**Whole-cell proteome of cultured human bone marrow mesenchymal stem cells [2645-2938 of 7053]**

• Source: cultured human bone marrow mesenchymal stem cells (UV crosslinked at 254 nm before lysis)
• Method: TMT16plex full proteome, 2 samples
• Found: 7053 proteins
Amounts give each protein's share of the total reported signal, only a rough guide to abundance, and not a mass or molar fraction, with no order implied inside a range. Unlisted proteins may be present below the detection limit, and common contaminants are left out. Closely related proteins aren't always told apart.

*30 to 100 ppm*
• A0A087WY67 – Glutathione S-transferase theta-2
• ACTR1B
• ACY1
• ADAMTS1
• AGK
• ANAPC4
• ANKMY2
• ANKRD50
• ANP32E
• APAF1
• APP
• ARB2A
• ARHGAP22
• ARHGEF17
• ARMCX3
• ASS1
• ATAD2
• ATP2B4
• ATP6V1D
• BAG5
• BCAP29
• BCAT2
• BICC1
• BIRC2
• BLM
• BLVRB
• C16orf58
• CAPN5
• CASP3
• CAVIN2
• CCN1
• CD47
• CDK17
• CDK4
• CDK5
• CEP43
• CEP55
• CERT1
• CFDP1
• CHCHD3
• CHD2
• CHD3
• CHP1
• CHUK
• CLPTM1L
• CNTNAP1
• COA7
• CTHRC1
• CUL7
• CWC15
• CWC22
• CYB5B
• DCK
• DCUN1D5
• DDAH1
• DDB2
• DDR2
• DDX52
• DFFA
• DHPS
• DHRS7
• DHX16
• DNMBP
• DRAP1
• EDC3
• EIF1AX
• EIF2D
• EIF4E2
• ELMOD2
• EMC2
• ENG
• ENOPH1
• ERCC1
• ERGIC3
• EXOSC7
• EXTL2
• FAF2
• FAHD1
• FANCI
• FASTKD2
• FBXO7
• FER
• FKBP7
• FLAD1
• FPGT
• FUT8
• GLB1
• GLMN
• GLYR1
• GNAI2
• GOSR1
• GPD1L
• GRWD1
• GSDME
• GUK1
• H1-1
• H1-4
• H2AX
• HABP4
• HDHD5
• HEATR3
• HELLS
• HSD17B7
• HTATIP2
• IMP4
• INTS13
• IRF2BP2
• IRF2BPL
• IRS1
• JMJD6
• KCTD10
• KIAA1143
• KIDINS220
• KIF14
• KIF1C
• KIF3A
• KIN
• KIRREL1
• KMT2A
• LAMP1
• LAMTOR3
• LDLR
• LGALS8
• LGMN
• LIG4
• LRCH3
• LTV1
• MAIP1
• MAN1B1
• MAP2K2
• MAPKAPK3
• MAPRE2
• MAPRE3
• MCTS1
• MCUR1
• METTL3
• MICALL2
• MICOS13
• MICU1
• MINPP1
• MORC3
• MRPL2
• MRPL22
• MRPL28
• MRPL39
• MRPL43
• MRPS14
• MRPS9
• MTCL1
• MTCL2
• MTMR2
• MTMR6
• MTMR9
• MYL12A
• NADSYN1
• NAGA
• NCAPD3
• NCK1
• NCOA5
• NDC1
• NDUFB6
• NDUFC2
• NELFB
• NIBAN1
• NPTN
• NSD2
• NTM
• NUCKS1
• ORC2
• OXR1
• P0DN79 – Cystathionine beta-synthase-like protein
• PACS1
• PAFAH1B3
• PAPOLA
• PARD3
• PARG
• PDCD6
• PDE12
• PDPK1
• PGLS
• PHF3
• PHIP
• PIK3R4
• PIP4K2B
• PLA2G4A
• PLAU
• PLEKHA5
• PLGRKT
• PNN
• PPCS
• PPIP5K2
• PPP1R9B
• PREB
• PREPL
• PRKCI
• PRRX1
• PSMB6
• PVR
• RAB5A
• RABGAP1L
• RALB
• RALBP1
• RANBP9
• RAVER1
• RB1CC1
• RBBP4
• RBM5
• RBMS2
• RBPJ
• RCN3
• RFC1
• RINT1
• RIOK1
• RMND1
• RNASEH2B
• RPF1
• RPLP2
• RPS28
• RPTOR
• RRAS2
• RRP8
• RTCA
• RTN3
• SAP18
• SAP30BP
• SCARA3
• SCARB1
• SCO2
• SDC4
• SDF2
• SETD7
• SH3BGRL
• SHOC2
• SLC25A20
• SLC30A7
• SLC4A7
• SLMAP
• SMARCE1
• SMNDC1
• SNRPF
• SOD1
• SORD
• SPTLC1
• SRBD1
• SRSF10
• SRSF2
• STAG2
• STAU2
• STK24
• STK39
• SUMO1
• SURF6
• SYNM
• TAF15
• TANC1
• TANC2
• TAOK1
• TAP1
• TELO2
• TENM3
• TIGAR
• TIMM21
• TKFC
• TMED4
• TMED7
• TMEM181
• TNS3
• TOR1B
• TPMT
• TRADD
• TRAF2
• TRAM2
• TRAPPC4
• TRIM16
• TRIP13
• TRMT6
• UBE2H
• UFSP2
• UTP18
• UTP3
• VAC14
• VARS2
• VPS26B
• VPS29
• VPS33A
• VPS36
• VPS52
• WAC
• WDR82
• WWC2
• YIPF3
• ZC2HC1A
• ZC3H18
• ZCCHC8